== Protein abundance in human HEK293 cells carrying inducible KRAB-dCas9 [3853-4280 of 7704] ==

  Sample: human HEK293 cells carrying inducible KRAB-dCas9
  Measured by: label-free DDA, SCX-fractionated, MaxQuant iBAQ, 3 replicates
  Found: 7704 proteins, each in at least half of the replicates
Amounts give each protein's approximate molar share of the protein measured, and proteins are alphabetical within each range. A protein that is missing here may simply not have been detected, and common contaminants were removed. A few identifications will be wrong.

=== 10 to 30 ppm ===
AACS; AAMDC; ABCC4; ACAD11; ACSF3; ACTR5; ACTR8; ADAM10; ADAT2; ADD2; AGPAT5; ALDH6A1; AMDHD2; ANAPC11; ANAPC2; ANAPC4; ANKMY2; ANKRD46; ANKZF1; ANLN; APOO; ARAP1; ARK2N; ATG101; ATG16L1; ATP6V0A2.
AUH; B3GAT3; BAG4; BCKDK; BCL7C; BCOR; BPHL; C11orf68; C19orf25; C2orf49; CAMK2G; CASP2; CASP8; CBL; CBLL1; CCDC117; CCNDBP1; CCNT1; CCZ1B/CCZ1; CD46; CDC20; CDC42EP2; CDCA5; CDK16; CEP170; CEP20.
CNOT6; CNTNAP2; COG1; COG5; COG7; COL4A1; COMMD7; CXorf38; DCTN5; DDX31; DECR1; DFFB; DHRS4; DHX57; DNAL1; DSCC1; DSG2; DUS2; EAPP; EBF3/EBF1; ECD; EEF1A2; EEFSEC; EML2; EP300; EPDR1.
ERCC2; ERCC3; ERGIC1; F8A1; FAM107B; FAM91A1; FASTKD5; FBXL18; FBXO30; FBXW11; FHOD1; FKBP7; FKBP9; FOXO3; FPGT; FSD1; GAK; GALE; GALNT7; GAP43; GATB; GCFC2; GDPD1; GEMIN7; GGCX; GGPS1.
GLRX; GNB1L; GNE; GOLM1; GTF2H4; HAUS1; HAUS5; HAUS6; HAX1; HIC2; HIF1AN; HMCES; HMGCL; HMOX1; HPCAL1; HSF1; HSPA13; ICMT; ID3; IFIT5; IFRD1; INTS12; INTS13; INTS2; INTS4; IRF2BP1.
IRF3; ISCA1; ITGAV; KAT8; KCMF1; KIAA0319L; KIAA1143; KIAA1217; KIAA2013; KIF21A; KIF3A; KIN; KLC4; LAMB1; LEMD2; LIMD1; LIN7A; LRRN1; LSM11; LXN; MAD1L1; MAD2L2; MAGED2; MAN2A1; MAP2K4; MAP3K7.
MAP4K5; MAVS; MED10; MED23; MED30; METTL2B; MFSD10; MINDY3; MLKL; MPP1; MSH3; MSMO1; MTA3; MTF2; MTG1; MTMR9; MYBL2; MYO1E; NCAPG2; NCBP2AS2; NCKIPSD; NCR3LG1; NDUFAF1; NEBL; NEK9; NFXL1.
NIPBL; NOA1; NOM1; NRBF2; NSMCE3; NUDT15; NUDT2; NUF2; NUMB; ODR4; ORMDL2; OSBPL1A; P3H4; PACC1; PAN3; PARD6B; PC; PEX5; PHC2; PHF14; PI4KA; PI4KB; PIK3C2A; PLA2G4A; PLXNB2; PML.
PNISR; POLG2; PPFIA1; PPIL2; PPP1R14C; PPP6R1; PRKAB1; PRKAR2B; PRORP; PRPF18; PRUNE1; PRXL2B; PTGR3; PTPN13; PTPN2; PXK; RAB11FIP1; RAB12; RAB32; RAB5IF; RABAC1; RABGAP1L; RAF1; RANBP10; RANGRF; RBM19.
RBM23; RBM38/RBM24; RBM5; RBM6; RBM7; RFXANK; RGS10; RINT1; RIOK2; RMND5A; RNF220; RNF25; RNF7; RPAP1; RPRD2; RRM2B; RYBP; SAMD1; SASS6; SCARB2; SCYL2; SDE2; SELENBP1; SEPTIN6; SERINC1; SIKE1.
SIRT1; SIX1; SKA2; SLC12A2; SLC25A26; SLC27A4; SLC30A1; SLC37A4; SLC7A2; SMC5; SMC6; SNX30; SOAT1; SP3; SPAG5; SRGAP2; STK38L; STK39; STX6; SUGP1; SUN1; SURF2; SYF2; TADA1; TAF5; TAF7.
TASOR; TBC1D9B; TCEAL1; TCF7L1; TDP1; TDP2; TERF2; THTPA; TMEM165; TMEM30A; TMEM38B; TMEM63B; TOPBP1; TRAF2; TRAPPC2L; TRIM24; TRIM26; TRNAU1AP; TTI1; TUBB4A; TUSC1; TUT4; TXN2; UBE2L6; UBP1; UNC119B.
USP13; USP16; USP19; USP47; UXS1; VIPAS39; VMA12; VPS16; VPS26C; WASH3P/WASH2P/WASH6P/…; WDR41; WDR44; WDR55; WDR6; WIPI2; WIZ; WRAP53; XPA; XRN1; XXYLT1; YAF2; YIF1A; ZC3H7B; ZC3H8; ZCCHC9; ZFAND1.
ZFP91; ZGPAT; ZNF146; ZNF195; ZNF24; ZNF384; ZNF787; ZNF830; ZYG11B.

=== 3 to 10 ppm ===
ABCB1; ACAD8; ACBD7; ADAM17; AGAP3; ARID1B; ARID3A; ARMC10; ARPC1B.
B3GLCT; BAG3; BLOC1S2; CCNB2; CENPH; CEP164; CEP44; CHD7; CHD8.
CIAO2A; CNOT8; COG6; CRADD; DAP; DDX19B; DNAJC13; DUS1L; ELMO2.
ERF; FGD4; FKBP15; FNDC3A; FRYL; FUCA2; FUNDC1; GFM2; GIT2.
GLDC; GOLGB1; GPX1; GTF3C6; HIGD2A; KDM2A; KIFC1; KLF3; KNTC1.
LDB1; LEO1; LPP; MARS2; MMGT1; MORC3; MT-CYB; MTO1; NARS.
OTUD4; PAWR; PIGK; PTPMT1; PTS; PXN; QPCTL; RAB8B; SAC3D1.
SACS; SCAF11; SETDB1; SIX4; TMEM115; TMUB1; TOR3A; TPP1; TSEN54.
TTC19; TVP23C/TVP23B; VPS53; ZC2HC1A; ZC3H18; ZFP36L2; ZNF629; ZNF639; ZNF740.